## Kinase engagement by 1 µM zanubrutinib in human MV4-11 cells, measured by XO44 probe competition

MV4-11, a human acute myeloid leukaemia line, was treated with 1 µM zanubrutinib or vehicle before labelling with XO44, a promiscuous covalent kinase probe carrying an alkyne handle. Labelled kinases were tagged with biotin by click chemistry, pulled down on streptavidin and quantified without isotopic labels. Zanubrutinib is a covalent BTK inhibitor used against B-cell cancers; kinases it occupies are protected from the probe and show lower signal.

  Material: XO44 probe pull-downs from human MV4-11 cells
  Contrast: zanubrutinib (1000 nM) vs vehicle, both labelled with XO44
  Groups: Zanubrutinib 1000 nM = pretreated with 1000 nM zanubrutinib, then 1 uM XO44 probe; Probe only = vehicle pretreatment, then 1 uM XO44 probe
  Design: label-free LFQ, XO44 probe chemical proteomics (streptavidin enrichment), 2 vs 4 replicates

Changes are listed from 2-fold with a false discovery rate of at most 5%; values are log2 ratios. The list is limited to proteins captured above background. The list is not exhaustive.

Of 193 proteins tested, none was higher and 2 lower in “Zanubrutinib 1000 nM” than in “Probe only”.

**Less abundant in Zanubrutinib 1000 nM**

| gene name | name | log2 fold change | same direction in |
| --- | --- | --- | --- |
| TEC | Tyrosine-protein kinase Tec | -8.8 | 2/2 |
| BTK | Tyrosine-protein kinase BTK | -5.7 | 2/2 |

Two TEC-family tyrosine kinases, TEC and BTK, are competed at this concentration. Folds of this magnitude arise when labelling drops near background and should be read as near-complete occupancy.